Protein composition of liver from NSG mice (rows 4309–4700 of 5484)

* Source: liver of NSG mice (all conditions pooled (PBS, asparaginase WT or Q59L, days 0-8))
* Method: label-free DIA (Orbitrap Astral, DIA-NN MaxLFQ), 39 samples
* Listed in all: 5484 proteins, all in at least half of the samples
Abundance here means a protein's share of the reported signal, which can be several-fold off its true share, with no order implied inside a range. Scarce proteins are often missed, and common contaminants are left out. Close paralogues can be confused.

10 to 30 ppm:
* Aaas
* Abcd1
* Abhd15
* Ablim2
* Acap2
* Acot9
* Adar
* Adat3
* Adck5
* Adgrf5
* Adpgk
* Adprh
* Adrm1
* Aff4
* Agps
* Ahcyl1
* Ahr
* Akt1
* Alg10b
* Alg8
* Alg9
* Alox12
* Ankib1
* Apbb1ip
* Aplp2
* Apon
* App
* Arb2a
* Arf2
* Arhgap18
* Arhgap45
* Arhgef17
* Arhgef40
* Armc8
* Asah2
* Asap2
* Asdurf
* Ash2l
* Atg9a
* Atn1
* Atp7b
* Atpaf2
* B4galt1
* Bcl9l
* Bin3
* Bms1
* Bnip3
* Borcs5
* Brap
* C1ra
* C1rl
* Camk2g
* Camsap1
* Capn7
* Caskin2
* Casp1
* Cbr3
* Ccdc117
* Ccdc90b
* Ccm2
* Ccny
* Cd1d1
* Cdc42bpg
* Cdhr5
* Cdkn2aipnl
* Ceacam1
* Cep250
* Cfap418
* Chkb
* Chtop
* Chuk
* Clasp1
* Clca3a1
* Cln5
* Clptm1
* Cmc2
* Cnot10
* Cobl
* Cog5
* Ctdsp1
* Ctps2
* Ctss
* Cuta
* Cux1
* Cwf19l2
* Cyb5r4
* Cyba
* Cybb
* Cyp2c55
* Cyp7a1
* Dapk1
* Dcaf1
* Dcaf13
* Dcun1d5
* Ddx41
* Ddx47
* Dhrs13
* Dhx30
* Dhx8
* Dmxl2
* Dnajb9
* Dock7
* Dock9
* Dpf2
* Dph5
* Drap1
* Edem3
* Eef1akmt1
* Eef2k
* Elmo3
* Eloa
* Epb41l3
* Epm2aip1
* Eps8
* Etnk2
* Exoc3l2
* Exosc5
* Fam135a
* Fam3c
* Fbln5
* Fbxo4
* Fdx1
* Fez2
* Fgd5
* Fgfr1op2
* Fig4
* Focad
* Galnt2
* Garem1
* Gatb
* Gdap2
* Gemin5
* Gmeb2
* Gnl2
* Gorasp2
* Gpaa1
* Gpat3
* Gpatch1
* Gpatch8
* Gramd2b
* Gsk3a
* Gyg1
* H2ac20/Hist2h2aa1
* Habp4
* Hddc3
* Hectd4
* Herc2
* Homer2
* Homer3
* Hsdl1
* Hspa12a
* Ifi205a
* Inpp5b
* Inpp5f
* Ints3
* Iqcb1
* Irf2bp1
* Irf6
* Irs1
* Jak1
* Jcad
* Kct2
* Kdm3b
* Kdm5b
* Keap1
* Kif1b
* Klhdc4
* Kri1
* Kti12
* Lamb2
* Lcmt1
* Lemd2
* Lipt1
* Lpin2
* Lrch1
* Lyrm2
* Mad2l1
* Man1b1
* Map2k3
* Map2k6
* Map7d1
* Mapda
* Mapre2
* Max
* Mcm3
* Mcm6
* Me2
* Mertk
* Metap1d
* Mettl3
* Mgat1
* Mical3
* Micall1
* Mier1
* Mios
* Mkln1
* Mknk1
* Mkrn2
* Mlf2
* Mlst8
* Morf4l2
* Mospd2
* Mpp7
* Mrpl32
* Mrpl54
* Mrps18c
* Msh6
* Mtfr1l
* Myd88
* Myo5b
* Myof
* Naalad2
* Nav2
* Ncbp2
* Ndrg1
* Ndufaf7
* Nectin3
* Nelfa
* Nfkb1
* Ngdn
* Nisch
* Noc3l
* Nop53
* Nova1
* Nrbp1
* Nt5dc3
* Ntm
* Nudcd3
* Nudt16l1
* Nudt3
* Osbpl2
* Otud7b
* P10404 MLV-related proviral Env polyprotein
* P4ha1
* Pacs1
* Pald1
* Parp10
* Pcm1
* Pdcd11
* Pdcd2
* Pde3b
* Pde6d
* Pdpk1
* Pex16
* Pgap1
* Pgpep1
* Phax
* Phgdh
* Pigk
* Pigu
* Pik3r4
* Pip4k2b
* Pisd
* Plcg2
* Plekhg3
* Plrg1
* Plvap
* Pmvk
* Pno1
* Pom121
* Ppil4
* Ppp1r2
* Prcc
* Prkacb
* Prob1
* Prpf38a
* Prpf39
* Ptcd2
* Ptpn3
* Ptprj
* Pum2
* Pus10
* Pxk
* Pxmp4
* Q91WD4 UPF0415 protein C7orf25 homolog
* R3hcc1
* Rab10
* Rab11fip1
* Rab17
* Rab3ip
* Rad50
* Rad54l
* Rbck1
* Rbfa
* Rc3h1
* Rcn2
* Rdh10
* Rfx1
* Rgs10
* Rgs3
* Ring1
* Rmc1
* Rnaseh2c
* Rpl7l1
* Rps6kb2
* Rrp1b
* S100a13
* Sap130
* Scamp1
* Sdc4
* Serhl
* Serpinb6b
* Serpine2
* Sfswap
* Sgpp1
* Sh3bp2
* Sh3d19
* Sharpin
* Shfl
* Sipa1l1
* Slc16a7
* Slc2a9
* Slc35b2
* Slc4a2
* Slco1a4
* Smad1
* Smg1
* Snrpf
* Spen
* Spryd7
* Srcap
* Srgap2
* Ssbp1
* Ssh3
* Stard13
* Stat2
* Stk4
* Sun2
* Susd2
* Sytl4
* Taf11
* Taf15
* Tapt1
* Tbcd
* Tbce
* Tcea3
* Tdrp
* Tent4b
* Tgfbrap1
* Tle3
* Tmem126b
* Tmem160
* Tmem38b
* Tmod1
* Toe1
* Tor1b
* Tprg1l
* Tram1
* Treml1
* Trim32
* Trim33
* Trmt1
* Trmt2a
* Tsc1
* Tsc2
* Tstd3
* Ttc9c
* Tubgcp2
* Tyw1
* Ube2g1
* Ube3c
* Ubl7
* Uevld
* Ugt1a5
* Uqcc6
* Usp25
* Utp15
* Vmac
* Vmp1
* Vnn1
* Vps33b
* Vps51
* Vti1a
* Wac
* Wdfy3
* Wdr18
* Wdr4
* Wdr6
* Wdr73
* Wdr81
* Wiz
* Wwc1
* Wwc2
* Xpo4
* Yif1a
* Yipf3
* Yju2
* Yrdc
* Zeb2
* Zfyve16
* Znf385a
* Zswim8